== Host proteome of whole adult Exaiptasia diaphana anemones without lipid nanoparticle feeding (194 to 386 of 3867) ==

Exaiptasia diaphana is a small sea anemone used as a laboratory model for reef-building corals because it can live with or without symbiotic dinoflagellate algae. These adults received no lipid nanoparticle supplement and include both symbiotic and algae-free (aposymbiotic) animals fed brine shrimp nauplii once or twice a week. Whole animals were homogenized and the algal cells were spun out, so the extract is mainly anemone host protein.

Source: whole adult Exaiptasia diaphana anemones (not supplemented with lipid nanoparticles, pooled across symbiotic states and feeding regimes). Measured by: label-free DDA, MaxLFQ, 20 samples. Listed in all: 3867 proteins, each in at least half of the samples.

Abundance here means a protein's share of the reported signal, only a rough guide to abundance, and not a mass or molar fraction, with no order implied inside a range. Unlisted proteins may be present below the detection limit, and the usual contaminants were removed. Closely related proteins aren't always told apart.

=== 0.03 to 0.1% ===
Gene or accession	Name
KXJ05031.1	hypothetical protein AC249_AIPGENE21975, partial
KXJ05469.1	hypothetical protein AC249_AIPGENE25736, partial
KXJ05556.1	Golgi-associated plant pathogenesis-related protein 1, partial
KXJ05636.1	Prohibitin
KXJ06029.1	hypothetical protein AC249_AIPGENE5358, partial
KXJ06425.1	Adenylate kinase
KXJ07056.1	Hydroxysteroid dehydrogenase-like protein 2, partial
KXJ07123.1	Multiple C2 and transmembrane domain-containing protein 1
KXJ07237.1	Exonuclease 3'-5' domain-containing protein 1
KXJ07480.1	60S ribosomal protein L21
KXJ07530.1	Reticulon-4
KXJ08033.1	40S ribosomal protein S17
KXJ08172.1	Neutral and basic amino acid transport protein rBAT
KXJ08241.1	Neural cell adhesion molecule 1
KXJ08512.1	putative glutathione S-transferase 6
KXJ08543.1	Protein NipSnap-like 1
KXJ08573.1	Cytosolic non-specific dipeptidase
KXJ08629.1	Clathrin light chain A
KXJ08689.1	Glyoxylate reductase/hydroxypyruvate reductase
KXJ08715.1	Mucin-5B
KXJ08799.1	Medium-chain specific acyl-CoA dehydrogenase, mitochondrial
KXJ08867.1	Glutamate carboxypeptidase 2
KXJ08912.1	Glutathione S-transferase
KXJ09100.1	Transaldolase
KXJ09426.1	hypothetical protein AC249_AIPGENE16795
KXJ09436.1	Talin-2
KXJ09448.1	Ras-like protein RAS2
KXJ09676.1	Histone H1.0
KXJ09727.1	Actin-related protein 3
KXJ09783.1	Tropomyosin-2
KXJ09977.1	Dihydropyrimidinase
KXJ09979.1	Isocitrate dehydrogenase
KXJ10585.1	60S ribosomal protein L23
KXJ11138.1	Extended synaptotagmin-3
KXJ11307.1	Alanine--glyoxylate aminotransferase 2, mitochondrial
KXJ11429.1	40S ribosomal protein S14
KXJ11443.1	Nidogen-2
KXJ11705.1	hypothetical protein AC249_AIPGENE10752
KXJ11750.1	Annexin A7
KXJ11833.1	Mitochondrial-processing peptidase subunit beta
KXJ11856.1	Synaptic vesicle membrane protein VAT-1-like
KXJ11877.1	Papilin
KXJ12230.1	hypothetical protein AC249_AIPGENE5651
KXJ12238.1	von Willebrand factor A domain-containing protein 7
KXJ12378.1	14-3-3-like protein 2
KXJ12675.1	Prohibitin-2
KXJ12736.1	60S ribosomal protein L10a
KXJ12872.1	Histone H2A.v
KXJ12943.1	6-phosphogluconate dehydrogenase, decarboxylating
KXJ12974.1	Ketosamine-3-kinase
KXJ13036.1	hypothetical protein AC249_AIPGENE22846
KXJ13037.1	GDP-mannose 4,6 dehydratase
KXJ13090.1	hypothetical protein AC249_AIPGENE20022
KXJ13127.1	S-adenosylmethionine synthase isoform type-2
KXJ13363.1	Glutathione S-transferase
KXJ13416.1	Actin-related protein 2
KXJ13493.1	Creatinase
KXJ13545.1	UDP-N-acetylhexosamine pyrophosphorylase
KXJ13587.1	Dolichyl-diphosphooligosaccharide--protein glycosyltransferase subunit DAD1
KXJ13873.1	Ammonium transporter Rh type C-like 2
KXJ14032.1	SH3 domain-binding glutamic acid-rich-like protein 3
KXJ14269.1	hypothetical protein AC249_AIPGENE5988
KXJ14328.1	Aminopeptidase N
KXJ14389.1	Polyamine oxidase
KXJ14413.1	Arginine kinase
KXJ14530.1	Glutamine synthetase
KXJ14556.1	Catechol O-methyltransferase domain-containing protein 1
KXJ14631.1	V-type proton ATPase subunit B
KXJ14821.1	Advillin
KXJ14823.1	Elongation factor 1-beta
KXJ14909.1	S-methylmethionine--homocysteine S-methyltransferase BHMT2
KXJ14946.1	40S ribosomal protein S2
KXJ15297.1	Collagen alpha-1(IV) chain
KXJ15303.1	40S ribosomal protein S13
KXJ15690.1	RNA-binding protein Musashi-like 1
KXJ15874.1	CUB and peptidase domain-containing protein 1
KXJ15968.1	40S ribosomal protein S7
KXJ15976.1	Serine/threonine-protein phosphatase PP1-beta
KXJ15982.1	Blastula protease 10
KXJ15995.1	Dynein light chain 2, cytoplasmic
KXJ16070.1	Transcription factor BTF3
KXJ16135.1	Alpha-aminoadipic semialdehyde dehydrogenase
KXJ16190.1	60S ribosomal protein L7
KXJ16290.1	Glutathione reductase, mitochondrial
KXJ16528.1	Puromycin-sensitive aminopeptidase
KXJ16819.1	Piwi-like protein 1
KXJ16885.1	40S ribosomal protein S27
KXJ16970.1	Costars family protein ABRACL
KXJ17024.1	hypothetical protein AC249_AIPGENE13469
KXJ17139.1	Alpha-adducin
KXJ17154.1	Fer-1-like protein 6
KXJ17202.1	hypothetical protein AC249_AIPGENE12315
KXJ17584.1	40S ribosomal protein S10
KXJ17881.1	Serine/arginine-rich splicing factor 4
KXJ17993.1	Tropomyosin
KXJ18158.1	Ubiquitin-conjugating enzyme E2 L3
KXJ18459.1	60S ribosomal protein L13
KXJ18508.1	Coactosin-like protein
KXJ18641.1	Ubiquitin-conjugating enzyme E2-17 kDa
KXJ18723.1	Vitelline membrane outer layer protein 1-like
KXJ18820.1	60S ribosomal protein L12
KXJ19340.1	Dolichyl-diphosphooligosaccharide--protein glycosyltransferase subunit 1
KXJ19374.1	histone H3
KXJ19377.1	Isocitrate dehydrogenase
KXJ19429.1	60S ribosomal protein L7a
KXJ20198.1	hypothetical protein AC249_AIPGENE16005
KXJ20448.1	Cytochrome b-c1 complex subunit 2, mitochondrial
KXJ20715.1	ALK tyrosine kinase receptor
KXJ20863.1	Transitional endoplasmic reticulum ATPase TER94
KXJ20901.1	Myotrophin
KXJ20910.1	Tubulin alpha-1B chain
KXJ20929.1	hypothetical protein AC249_AIPGENE28909
KXJ20965.1	Caspase-7
KXJ21118.1	Bifunctional glutamate/proline--tRNA ligase
KXJ21194.1	Trifunctional enzyme subunit alpha, mitochondrial
KXJ21226.1	60S ribosomal protein L6
KXJ21331.1	Cdc42-like
KXJ21662.1	Actin, cytoplasmic 1
KXJ21692.1	hypothetical protein AC249_AIPGENE12767
KXJ21713.1	Acidic leucine-rich nuclear phosphoprotein 32 family member A
KXJ21808.1	Peroxiredoxin-6
KXJ21915.1	Cystathionine gamma-lyase
KXJ22043.1	Cytochrome b5
KXJ22288.1	hypothetical protein AC249_AIPGENE21158
KXJ22460.1	N-acetyllactosaminide beta-1,3-N-acetylglucosaminyltransferase 2
KXJ22964.1	SH3 domain-containing protein C23A1.17
KXJ23117.1	Neural cell adhesion molecule 2
KXJ23132.1	Collagen alpha-1(IV) chain
KXJ23143.1	Serine/threonine-protein kinase PAK 3
KXJ23389.1	Actin-related protein 2/3 complex subunit 3
KXJ23469.1	Plasma kallikrein
KXJ23567.1	hypothetical protein AC249_AIPGENE12437
KXJ23574.1	hypothetical protein AC249_AIPGENE12375
KXJ23623.1	Ras-related C3 botulinum toxin substrate 1
KXJ23630.1	40S ribosomal protein S15a
KXJ23647.1	60S ribosomal protein L18
KXJ23763.1	Antho-RFamide neuropeptides type 1
KXJ23781.1	Protein disulfide isomerase-like 2-2
KXJ23905.1	High mobility group protein B3
KXJ24186.1	Guanine nucleotide-binding protein G(s) subunit alpha
KXJ24213.1	60S ribosomal protein L14
KXJ24343.1	Chloride intracellular channel protein 3
KXJ24363.1	Polyubiquitin-B
KXJ24748.1	hypothetical protein AC249_AIPGENE21105
KXJ24846.1	hypothetical protein AC249_AIPGENE6821
KXJ25001.1	Profilin-2
KXJ25126.1	Gamma-glutamyltranspeptidase 1
KXJ25163.1	40S ribosomal protein S19
KXJ25183.1	Glyoxalase 3
KXJ25329.1	hypothetical protein AC249_AIPGENE10722
KXJ25507.1	40S ribosomal protein S26
KXJ25786.1	Malate dehydrogenase, cytoplasmic
KXJ25878.1	Plasma membrane calcium-transporting ATPase 3
KXJ25880.1	Multifunctional protein ADE2
KXJ25933.1	Peptidyl-prolyl cis-trans isomerase B
KXJ25965.1	Lamin-L(I)
KXJ26183.1	S-formylglutathione hydrolase
KXJ26206.1	hypothetical protein AC249_AIPGENE3382
KXJ26525.1	Nucleoside diphosphate kinase B
KXJ26547.1	ATP synthase subunit d, mitochondrial
KXJ26680.1	Rootletin
KXJ26941.1	hypothetical protein AC249_AIPGENE16412
KXJ26963.1	Myotrophin
KXJ27042.1	Lysosomal aspartic protease
KXJ27415.1	Cytochrome b-c1 complex subunit Rieske, mitochondrial
KXJ27431.1	WD repeat-containing protein 1-B
KXJ27481.1	60S ribosomal protein L24
KXJ27725.1	Cathepsin B
KXJ27807.1	Serine/arginine-rich splicing factor 4
KXJ27883.1	Rho-associated protein kinase 2
KXJ27938.1	40S ribosomal protein S21
KXJ28020.1	Universal stress protein YxiE
KXJ28057.1	Myosin light chain kinase, smooth muscle
KXJ28210.1	Actin-related protein 2/3 complex subunit 2
KXJ28350.1	ADP-ribosylation factor 1
KXJ28459.1	Allene oxide synthase-lipoxygenase protein
KXJ28479.1	Acidic mammalian chitinase
KXJ28480.1	Calnexin
KXJ28837.1	Basigin
KXJ28901.1	Retinal dehydrogenase 1
KXJ28932.1	Trifunctional enzyme subunit beta, mitochondrial
KXJ29042.1	C-factor
KXJ29075.1	Counting factor associated protein D
KXJ29259.1	3-hydroxypropionyl-coenzyme A dehydratase
KXJ29365.1	Adenylyl cyclase-associated protein 1
KXJ29474.1	Alpha-ketoglutarate-dependent dioxygenase alkB-like 4
KXJ29519.1	Acetylcholinesterase
KXJ29584.1	Actin-related protein 2/3 complex subunit 5
KXJ29716.1	Myosin regulatory light chain 12B
KXJ29740.1	Quinone oxidoreductase
KXJ29806.1	Amiloride-sensitive amine oxidase [copper-containing]
KXJ29879.1	Pyruvate carboxylase, mitochondrial
KXJ29902.1	Elongation factor 1-gamma